## araG – Arabinose import ATP-binding protein AraG, Escherichia coli

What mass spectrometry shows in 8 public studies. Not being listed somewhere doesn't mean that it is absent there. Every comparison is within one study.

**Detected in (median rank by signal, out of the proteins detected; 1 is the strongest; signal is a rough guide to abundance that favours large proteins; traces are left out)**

  biofilm	#1100 of 2400 (1 study)
  cultured cells	#1100 of 2000 (5 studies, 210 to 1900)

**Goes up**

  Escherichia coli K-12 DH5α cells grown in M9LB medium; early stationary phase vs exponential phase: 1.4× (n=3)

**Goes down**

  Escherichia coli BW25113 cells grown in Mueller Hinton broth, stationary phase; tolC ybjP double deletion vs wild type, stationary phase: 8.3× (n=3)
  Escherichia coli K-12 MG1655 cells in late stationary phase LB culture; tsp deletion vs wild type: 2.1× (n=3)